Dynein light chain roadblock (dyrb-1), Caenorhabditis elegans

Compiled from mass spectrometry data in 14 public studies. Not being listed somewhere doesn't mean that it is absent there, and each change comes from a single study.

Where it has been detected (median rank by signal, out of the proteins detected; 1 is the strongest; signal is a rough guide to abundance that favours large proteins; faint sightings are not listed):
embryo — #760 of 1900 (1 study)
whole organism — #1500 of 3800 (5 studies, 1100 to 1900)
intestine — #1200 of 1800 (1 study)
gonad — #1700 of 2500 (1 study)
whole body — #2500 of 5100 (3 studies, 2300 to 3000)
whole animal — #2600 of 5200 (2 studies, 2200 to 3000)
young adult — #2700 of 4900 (1 study)

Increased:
day 5 vs day 1 of adulthood, wild type, in whole adult C. elegans worms: 2.9-fold (n=4)
day 15 vs day 1 of adulthood, wild type, in whole adult C. elegans worms: 2.3-fold (n=4)
daf-2(e1370) vs wild type, both at day 15 of adulthood, in whole adult C. elegans worms: 2-fold (n=4)
rpn-6 RNAi vs empty vector RNAi, in whole day 5 adult Caenorhabditis elegans worms: quantified only in rpn-6 RNAi (n=3)

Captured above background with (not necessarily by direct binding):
GCN-1 pull-down vs N2 control, in GFP-Trap pull-downs from Caenorhabditis elegans: quantified only in GCN-1 IP (n=3)